Solanum lycopersicum ER69, 5-methyltetrahydropteroyltriglutamate--homocysteine S-methyltransferase

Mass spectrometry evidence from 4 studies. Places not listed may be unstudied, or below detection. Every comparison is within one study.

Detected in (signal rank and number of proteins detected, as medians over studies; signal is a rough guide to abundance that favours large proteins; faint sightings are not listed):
stamen: rank 2 of 2100 (1 study)
leaf: rank 51 of 2100 (1 study)

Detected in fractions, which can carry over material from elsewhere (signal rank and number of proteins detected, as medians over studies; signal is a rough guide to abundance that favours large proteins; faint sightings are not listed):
phloem exudate: rank 5 of 1900 (1 study)
leaf, apoplast: rank 150 of 520 (1 study)